Title: Protein-cysteine N-palmitoyltransferase HHAT-like protein (HHATL), Homo sapiens

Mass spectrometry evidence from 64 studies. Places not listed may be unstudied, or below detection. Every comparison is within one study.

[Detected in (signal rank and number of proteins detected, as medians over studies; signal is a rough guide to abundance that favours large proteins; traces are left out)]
- soleus muscle; #380 of 4700 (2 studies, 350 to 420)
- type 2 skeletal muscle fibers; #260 of 1900 (1 study)
- interventricular septum; #440 of 5400 (1 study)
- heart; #500 of 4200 (3 studies, 480 to 1300)
- right atrial appendage; #480 of 3900 (1 study)
- skeletal muscle fibers; #390 of 2200 (7 studies, 300 to 840)
- type 1 skeletal muscle fibers; #370 of 1900 (1 study)
- skeletal muscle; #390 of 2100 (17 studies, middle half 300 to 590)
- left ventricle; #630 of 5000 (5 studies, 460 to 1400)
- muscle-tendon tissue; #590 of 3000 (1 study)
- left atrial appendage; #660 of 2200 (1 study)
- myocardium; #760 of 2800 (1 study)
- heart left ventricle; #880 of 3100 (5 studies, 420 to 1400)
- left ventricle myocardium; #880 of 2700 (2 studies, 840 to 910)
- right ventricle myocardium; #880 of 2600 (1 study)
- left atrium; #1300 of 5300 (1 study)
- iris; #1100 of 2800 (1 study)
- right atrium; #1800 of 5200 (2 studies, 1200 to 2500)
- perirhinal cortex; #2300 of 4900 (1 study)
- occipital artery; #2200 of 4200 (1 study)
- substantia nigra; #2600 of 5200 (1 study)
- olfactory bulb; #2200 of 3300 (1 study)
- hippocampus; #2900 of 5300 (1 study)
- frontal cortex; #2700 of 4100 (1 study)
- CA1 region of hippocampus; #3200 of 5300 (1 study)
- cerebral cortex; #3000 of 4700 (2 studies, 2300 to 3800)
- retinal pigment epithelium; #4000 of 7100 (1 study)
- entorhinal cortex; #3300 of 4800 (1 study)
- pancreatic islets; #4200 of 6900 (1 study)
- iPSC-derived retinal pigment epithelium; #4900 of 7600 (1 study)
- prefrontal cortex; #5400 of 8500 (1 study)
- TT cells; #5300 of 8100 (1 study)

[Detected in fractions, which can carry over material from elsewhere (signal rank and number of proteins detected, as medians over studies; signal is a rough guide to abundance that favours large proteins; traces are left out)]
- skeletal muscle, mitochondria-enriched fraction; #220 of 1100 (1 study)
- metastatic melanoma tissue, extracellular vesicles; #1800 of 6000 (1 study)

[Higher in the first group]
- semantic dementia vs non-demented controls [laser-microdissected grey matter of temporal cortex from human post-mortem brain]: 1.5× (n=22)

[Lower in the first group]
- 12 h after enzymatic dissociation vs undissociated monolayer [human induced pluripotent stem cell-derived retinal pigment epithelium monolayers]: 1.7× (n=3)
- 48 h after enzymatic dissociation vs undissociated monolayer [human induced pluripotent stem cell-derived retinal pigment epithelium monolayers]: 2.2× (n=3)

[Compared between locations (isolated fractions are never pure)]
- density fraction 4 (endo-lysosomal-enriched EVs) vs fraction 1 (plasma membrane-enriched EVs) [extracellular vesicles isolated by density gradient from postmortem brain tissue of individuals with Alzheimer's disease]: 2.8× higher (n=8)
- density fraction 7 (mitochondria-enriched EVs) vs fraction 4 (endo-lysosomal-enriched EVs) [extracellular vesicles isolated by density gradient from postmortem brain tissue of individuals with Alzheimer's disease]: 2.3× higher (n=8)
- density fraction 8 vs fraction 1 [extracellular vesicles isolated by density gradient from postmortem brain tissue of individuals with Alzheimer's disease]: 3.3× higher (n=5)
- isolated cerebral vessels vs bulk cortical tissue [cortical brain tissue of healthy adult humans]: 3.7× higher (n=4)